## Protein content of cultured neonatal rat cardiomyocytes without viral transduction (1 to 242 of 1455)

Heart cells were isolated from 1–3-day-old rat pups by enzymatic digestion. Fibroblasts were removed by letting them attach to a dish first, and the cardiomyocytes were cultured for several days. These cultures received no virus, and total cell lysates were analysed. They served as the untreated baseline in a study of the calcium-channel accessory subunit Cavβ2.

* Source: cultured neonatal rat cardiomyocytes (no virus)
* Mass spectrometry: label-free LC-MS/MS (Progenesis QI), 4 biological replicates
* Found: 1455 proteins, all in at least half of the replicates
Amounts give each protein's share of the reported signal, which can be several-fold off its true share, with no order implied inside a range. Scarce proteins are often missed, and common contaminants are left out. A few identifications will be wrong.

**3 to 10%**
* Atp5f1a – ATP synthase F(1) complex subunit alpha, mitochondrial [P15999]
* Atp5f1b – ATP synthase F(1) complex catalytic subunit beta, mitochondrial [P10719]
* Mdh2 – Malate dehydrogenase, mitochondrial [P04636]

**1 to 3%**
* Aco2 – Aconitate hydratase, mitochondrial [Q9ER34]
* Aldoa – Fructose-bisphosphate aldolase A [P05065]
* Eno1 – Alpha-enolase [P04764]
* Gapdh – Glyceraldehyde-3-phosphate dehydrogenase [P04797]
* Hspd1 – 60 kDa heat shock protein, mitochondrial [P63039]
* Idh2 – Isocitrate dehydrogenase [NADP], mitochondrial [P56574]
* Ppia – Peptidyl-prolyl cis-trans isomerase A [P10111]
* Uqcrc2 – Cytochrome b-c1 complex subunit 2, mitochondrial [P32551]

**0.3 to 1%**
* Acaa2 – 3-ketoacyl-CoA thiolase, mitochondrial [P13437]
* Acat1 – Acetyl-CoA acetyltransferase, mitochondrial [P17764]
* Aldh2 – Aldehyde dehydrogenase, mitochondrial [P11884]
* Anxa2 – Annexin A2 [Q07936]
* Anxa6 – Annexin A6 [P48037]
* Atp1a1 – Sodium/potassium-transporting ATPase subunit alpha-1 [P06685]
* Atp2a2 – Sarcoplasmic/endoplasmic reticulum calcium ATPase 2 [P11507]
* Atp5f1c – ATP synthase F(1) complex subunit gamma, mitochondrial [P35435]
* Atp5pb – ATP synthase peripheral stalk subunit b, mitochondrial [P19511]
* Atp5po – ATP synthase peripheral stalk subunit OSCP, mitochondrial [Q06647]
* Ckm – Creatine kinase M-type [P00564]
* Cox4i1 – Cytochrome c oxidase subunit 4 isoform 1, mitochondrial [P10888]
* Cryab – Alpha-crystallin B chain [P23928]
* Cs – Citrate synthase, mitochondrial [Q8VHF5]
* Csrp3 – Cysteine and glycine-rich protein 3 [P50463]
* Cycs – Cytochrome c, somatic [P62898]
* Dlat – Dihydrolipoyllysine-residue acetyltransferase component of pyruvate dehydrogenase complex, mitochondrial [P08461]
* Dld – Dihydrolipoyl dehydrogenase, mitochondrial [Q6P6R2]
* Eef1a1 – Elongation factor 1-alpha 1 [P62630]
* Eef2 – Elongation factor 2 [P05197]
* Etfa – Electron transfer flavoprotein subunit alpha, mitochondrial [P13803]
* Etfb – Electron transfer flavoprotein subunit beta [Q68FU3]
* Fabp3 – Fatty acid-binding protein, heart [P07483]
* Flnc – Filamin-C [D3ZHA0]
* Got1 – Aspartate aminotransferase, cytoplasmic [P13221]
* Got2 – Aspartate aminotransferase, mitochondrial [P00507]
* Gpi – Glucose-6-phosphate isomerase [Q6P6V0]
* H4c2 – Histone H4 [P62804]
* Hadha – Trifunctional enzyme subunit alpha, mitochondrial [Q64428]
* Hsp90aa1 – Heat shock protein HSP 90-alpha [P82995]
* Hsp90ab1 – Heat shock protein HSP 90-beta [P34058]
* Hsp90b1 – Endoplasmin [Q66HD0]
* Hspa5 – Endoplasmic reticulum chaperone BiP [P06761]
* Hspa8 – Heat shock cognate 71 kDa protein [P63018]
* Hspa9 – Stress-70 protein, mitochondrial [P48721]
* Hspb1 – Heat shock protein beta-1 [P42930]
* Idh3a – Isocitrate dehydrogenase [NAD] subunit alpha, mitochondrial [Q99NA5]
* Ldha – L-lactate dehydrogenase A chain [P04642]
* Ldhb – L-lactate dehydrogenase B chain [P42123]
* Mb – Myoglobin [Q9QZ76]
* Mdh1 – Malate dehydrogenase, cytoplasmic [O88989]
* Myh7 – Myosin-7 [P02564]
* Myl2 – Myosin regulatory light chain 2, ventricular/cardiac muscle isoform [P08733]
* Ndufs1 – NADH-ubiquinone oxidoreductase 75 kDa subunit, mitochondrial [Q66HF1]
* Pdhb – Pyruvate dehydrogenase E1 component subunit beta, mitochondrial [P49432]
* Pdia3 – Protein disulfide-isomerase A3 [P11598]
* Pgk1 – Phosphoglycerate kinase 1 [P16617]
* Pkm – Pyruvate kinase PKM [P11980]
* Serpinh1 – Serpin H1 [P29457]
* Slc25a4 – ADP/ATP translocase 1 [Q05962]
* Sorbs2 – Sorbin and SH3 domain-containing protein 2 [O35413]
* Tnnt2 – Troponin T, cardiac muscle [P50753]
* Tpi1 – Triosephosphate isomerase [P48500]
* Tpm1 – Tropomyosin alpha-1 chain [P04692]
* Tubb5 – Tubulin beta-5 chain [P69897]
* Uba1 – Ubiquitin-like modifier-activating enzyme 1 [Q5U300]
* Uqcrc1 – Cytochrome b-c1 complex subunit 1, mitochondrial [Q68FY0]
* Vcl – Vinculin [P85972]
* Vcp – Transitional endoplasmic reticulum ATPase [P46462]
* Vdac1 – Non-selective voltage-gated ion channel VDAC1 [Q9Z2L0]
* Vim – Vimentin [P31000]

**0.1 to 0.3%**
* Acadl – Long-chain specific acyl-CoA dehydrogenase, mitochondrial [P15650]
* Acadm – Medium-chain specific acyl-CoA dehydrogenase, mitochondrial [P08503]
* Acads – Short-chain specific acyl-CoA dehydrogenase, mitochondrial [P15651]
* Acadvl – Very long-chain specific acyl-CoA dehydrogenase, mitochondrial [P45953]
* Acsl1 – Long-chain-fatty-acid--CoA ligase 1 [P18163]
* Ak1 – Adenylate kinase isoenzyme 1 [P39069]
* Akr1b1 – Aldo-keto reductase family 1 member B1 [P07943]
* Aldh6a1 – Methylmalonate-semialdehyde/malonate-semialdehyde dehydrogenase [acylating], mitochondrial [Q02253]
* Anxa5 – Annexin A5 [P14668]
* Aprt – Adenine phosphoribosyltransferase [P36972]
* Arhgdia – Rho GDP-dissociation inhibitor 1 [Q5XI73]
* Atic – Bifunctional purine biosynthesis protein ATIC [O35567]
* Atp1b1 – Sodium/potassium-transporting ATPase subunit beta-1 [P07340]
* Atp5me – ATP synthase F(0) complex subunit e, mitochondrial [P29419]
* Atp5mf – ATP synthase F(0) complex subunit f, mitochondrial [D3ZAF6]
* Atp5mk – ATP synthase F(0) complex subunit k, mitochondrial [Q9JJW3]
* Atp5pd – ATP synthase peripheral stalk subunit d, mitochondrial [P31399]
* Calr – Calreticulin [P18418]
* Cand1 – Cullin-associated NEDD8-dissociated protein 1 [P97536]
* Capg – Macrophage-capping protein [Q6AYC4]
* Casq2 – Calsequestrin-2 [P51868]
* Cat – Catalase [P04762]
* Cavin1 – Caveolae-associated protein 1 [P85125]
* Cct2 – T-complex protein 1 subunit beta [Q5XIM9]
* Cct3 – T-complex protein 1 subunit gamma [Q6P502]
* Cct4 – T-complex protein 1 subunit delta [Q7TPB1]
* Cfl1 – Cofilin-1 [P45592]
* Ckb – Creatine kinase B-type [P07335]
* Cltc – Clathrin heavy chain 1 [P11442]
* Cox5b – Cytochrome c oxidase subunit 5B, mitochondrial [P12075]
* Cpt2 – Carnitine O-palmitoyltransferase 2, mitochondrial [P18886]
* Crip2 – Cysteine-rich protein 2 [P36201]
* Cspg4 – Chondroitin sulfate proteoglycan 4 [Q00657]
* Csrp1 – Cysteine and glycine-rich protein 1 [P47875]
* Ctsd – Cathepsin D [P24268]
* Des – Desmin [P48675]
* Dlst – Dihydrolipoyllysine-residue succinyltransferase component of 2-oxoglutarate dehydrogenase complex, mitochondrial [Q01205]
* Dpysl2 – Dihydropyrimidinase-related protein 2 [P47942]
* Dync1h1 – Cytoplasmic dynein 1 heavy chain 1 [P38650]
* Ech1 – Delta(3,5)-Delta(2,4)-dienoyl-CoA isomerase, mitochondrial [Q62651]
* Echs1 – Enoyl-CoA hydratase, mitochondrial [P14604]
* Eef1d – Elongation factor 1-delta [Q68FR9]
* Eef1g – Elongation factor 1-gamma [Q68FR6]
* Etfdh – Electron transfer flavoprotein-ubiquinone oxidoreductase, mitochondrial [Q6UPE1]
* Fh – Fumarate hydratase, mitochondrial [P14408]
* Fhl1 – Four and a half LIM domains protein 1 [Q9WUH4]
* Glud1 – Glutamate dehydrogenase 1, mitochondrial [P10860]
* Gsn – Gelsolin [Q68FP1]
* Gstp1 – Glutathione S-transferase P [P04906]
* H1-4 – Histone H1.4 [P15865]
* Hadhb – Trifunctional enzyme subunit beta, mitochondrial [Q60587]
* Hk1 – Hexokinase-1 [P05708]
* Hmgb1 – High mobility group protein B1 [P63159]
* Hnrnpa1 – Heterogeneous nuclear ribonucleoprotein A1 [P04256]
* Hnrnpa2b1 – Heterogeneous nuclear ribonucleoproteins A2/B1 [A7VJC2]
* Hnrnpk – Heterogeneous nuclear ribonucleoprotein K [P61980]
* Hnrnpu – Heterogeneous nuclear ribonucleoprotein U [Q6IMY8]
* Hsd17b10 – 3-hydroxyacyl-CoA dehydrogenase type-2 [O70351]
* Hspa4 – Heat shock 70 kDa protein 4 [O88600]
* Hspe1 – 10 kDa heat shock protein, mitochondrial [P26772]
* Immt – MICOS complex subunit Mic60 [Q3KR86]
* Itgb1 – Integrin beta-1 [P49134]
* Lrpprc – Leucine-rich PPR motif-containing protein, mitochondrial [Q5SGE0]
* Lrrc59 – Leucine-rich repeat-containing protein 59 [Q5RJR8]
* Map4 – Microtubule-associated protein 4 [Q5M7W5]
* Msn – Moesin [O35763]
* Mt-co2 – Cytochrome c oxidase subunit 2 [P00406]
* Mybpc3 – Myosin-binding protein C, cardiac-type [P56741]
* Myh6 – Myosin-6 [P02563]
* Myh9 – Myosin-9 [Q62812]
* Myl3 – Myosin light chain 3 [P16409]
* Ncl – Nucleolin [P13383]
* Ndufa10 – NADH dehydrogenase [ubiquinone] 1 alpha subcomplex subunit 10, mitochondrial [Q561S0]
* Ndufs2 – NADH dehydrogenase [ubiquinone] iron-sulfur protein 2, mitochondrial [Q641Y2]
* Nme2 – Nucleoside diphosphate kinase B [P19804]
* Ogdh – 2-oxoglutarate dehydrogenase complex component E1 [Q5XI78]
* Oxct1 – Succinyl-CoA:3-ketoacid coenzyme A transferase 1, mitochondrial [B2GV06]
* P4hb – Protein disulfide-isomerase [P04785]
* Pabpc1 – Polyadenylate-binding protein 1 [Q9EPH8]
* Park7 – Parkinson disease protein 7 homolog [O88767]
* Pdha1 – Pyruvate dehydrogenase E1 component subunit alpha, somatic form, mitochondrial [P26284]
* Pdia6 – Protein disulfide-isomerase A6 [Q63081]
* Pdlim5 – PDZ and LIM domain protein 5 [Q62920]
* Pebp1 – Phosphatidylethanolamine-binding protein 1 [P31044]
* Pfn1 – Profilin-1 [P62963]
* Pgam1 – Phosphoglycerate mutase 1 [P25113]
* Pgm1 – Phosphoglucomutase-1 [P38652]
* Phb1 – Prohibitin 1 [P67779]
* Phb2 – Prohibitin-2 [Q5XIH7]
* Ppib – Peptidyl-prolyl cis-trans isomerase B [P24368]
* Prdx1 – Peroxiredoxin-1 [Q63716]
* Prdx2 – Peroxiredoxin-2 [P35704]
* Prdx6 – Peroxiredoxin-6 [O35244]
* Prkar1a – cAMP-dependent protein kinase type I-alpha regulatory subunit [P09456]
* Pygm – Glycogen phosphorylase, muscle form [P09812]
* Q00715 – Histone H2B type 1
* Rpl4 – Large ribosomal subunit protein uL4 [P50878]
* Rpl7 – Large ribosomal subunit protein uL30 [P05426]
* Rpl7a – Large ribosomal subunit protein eL8 [P62425]
* Rplp0 – Large ribosomal subunit protein uL10 [P19945]
* Rps13 – Small ribosomal subunit protein uS15 [P62278]
* Rps3 – Small ribosomal subunit protein uS3 [P62909]
* Rps3a – Small ribosomal subunit protein eS1 [P49242]
* Rpsa – Small ribosomal subunit protein uS2 [P38983]
* Rtn4 – Reticulon-4 [Q9JK11]
* Sdha – Succinate dehydrogenase [ubiquinone] flavoprotein subunit, mitochondrial [Q920L2]
* Sdhb – Succinate dehydrogenase [ubiquinone] iron-sulfur subunit, mitochondrial [P21913]
* Slc25a3 – Solute carrier family 25 member 3 [P16036]
* Sod1 – Superoxide dismutase [Cu-Zn] [P07632]
* Sptan1 – Spectrin alpha chain, non-erythrocytic 1 [P16086]
* Stip1 – Stress-induced-phosphoprotein 1 [O35814]
* Suclg1 – Succinate--CoA ligase [ADP/GDP-forming] subunit alpha, mitochondrial [P13086]
* Tagln – Transgelin [P31232]
* Tmpo – Lamina-associated polypeptide 2, isoform beta [Q62733]
* Tnni3 – Troponin I, cardiac muscle [P23693]
* Trap1 – Heat shock protein 75 kDa, mitochondrial [Q5XHZ0]
* Tubb4b – Tubulin beta-4B chain [Q6P9T8]
* Tufm – Elongation factor Tu, mitochondrial [P85834]
* Uqcrfs1 – Cytochrome b-c1 complex subunit Rieske, mitochondrial [P20788]
* Uqcrq – Cytochrome b-c1 complex subunit 8 [Q7TQ16]
* Vdac2 – Non-selective voltage-gated ion channel VDAC2 [P81155]
* Ywhae – 14-3-3 protein epsilon [P62260]
* Ywhaz – 14-3-3 protein zeta/delta [P63102]

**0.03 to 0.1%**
* Acsf2 – Medium-chain acyl-CoA ligase ACSF2, mitochondrial [Q499N5]
* Actn1 – Alpha-actinin-1 [Q9Z1P2]
* Actn4 – Alpha-actinin-4 [Q9QXQ0]
* Aldh7a1 – Alpha-aminoadipic semialdehyde dehydrogenase [Q64057]
* Anxa1 – Annexin A1 [P07150]
* Atp2a1 – Sarcoplasmic/endoplasmic reticulum calcium ATPase 1 [Q64578]
* Atp5mg – ATP synthase F(0) complex subunit g, mitochondrial [Q6PDU7]
* C1qbp – Complement component 1 Q subcomponent-binding protein, mitochondrial [O35796]
* Cald1 – Non-muscle caldesmon [Q62736]
* Cox5a – Cytochrome c oxidase subunit 5A, mitochondrial [P11240]
* Cyb5r3 – NADH-cytochrome b5 reductase 3 [P20070]
* Ezr – Ezrin [P31977]
* Gdi2 – Rab GDP dissociation inhibitor beta [P50399]
* Hadh – Hydroxyacyl-coenzyme A dehydrogenase, mitochondrial [Q9WVK7]
* Hnrnpa3 – Heterogeneous nuclear ribonucleoprotein A3 [Q6URK4]
* Hnrnpd – Heterogeneous nuclear ribonucleoprotein D0 [Q9JJ54]
* Hnrnpm – Heterogeneous nuclear ribonucleoprotein M [Q62826]
* Idh3B – Isocitrate dehydrogenase [NAD] subunit beta, mitochondrial [Q68FX0]
* Lmna – Prelamin-A/C [P48679]
* Lonp1 – Lon protease homolog, mitochondrial [Q924S5]
* Matr3 – Matrin-3 [P43244]
* Myo1c – Unconventional myosin-Ic [Q63355]
* Ndufa9 – NADH dehydrogenase [ubiquinone] 1 alpha subcomplex subunit 9, mitochondrial [Q5BK63]
* Ndufv2 – NADH dehydrogenase [ubiquinone] flavoprotein 2, mitochondrial [P19234]
* P56571 – ES1 protein homolog, mitochondrial
* Pdlim1 – PDZ and LIM domain protein 1 [P52944]
* Plec – Plectin [P30427]
* Prdx3 – Thioredoxin-dependent peroxide reductase, mitochondrial [Q9Z0V6]
* Rac1 – Ras-related C3 botulinum toxin substrate 1 [Q6RUV5]
* Rack1 – Small ribosomal subunit protein RACK1 [P63245]
* Rhoa – Transforming protein RhoA [P61589]
* Rpl23a – Large ribosomal subunit protein uL23 [P62752]
* Rpl6 – Large ribosomal subunit protein eL6 [P21533]
* Rps2 – Small ribosomal subunit protein uS5 [P27952]
* Rps20 – Small ribosomal subunit protein uS10 [P60868]
* Septin2 – Septin-2 [Q91Y81]
* Slc25a11 – Mitochondrial 2-oxoglutarate/malate carrier protein [P97700]
* Slc25a5 – ADP/ATP translocase 2 [Q09073]
* Snd1 – Staphylococcal nuclease domain-containing protein 1 [Q66X93]
* Sod2 – Superoxide dismutase [Mn], mitochondrial [P07895]
* Synpo2 – Synaptopodin-2 [D4A702]
* Tcp1 – T-complex protein 1 subunit alpha [P28480]
* Tkt – Transketolase [P50137]
* Tnni1 – Troponin I, slow skeletal muscle [P13413]
* Vdac3 – Non-selective voltage-gated ion channel VDAC3 [Q9R1Z0]
* Wdr1 – WD repeat-containing protein 1 [Q5RKI0]
* Ywhah – 14-3-3 protein eta [P68511]

Mitochondrial oxidative enzymes such as ATP synthase subunits, malate dehydrogenase and aconitase dominate the top of the list, together with glycolytic enzymes, as expected for energy-hungry heart muscle cells. Sarcomeric and calcium-handling proteins typical of ventricular myocytes rank high, including the cardiac regulatory light chain, β-myosin heavy chain, cardiac troponin T and SERCA2. Serpin H1, a collagen chaperone, may partly reflect the few fibroblasts that remain in such preparations.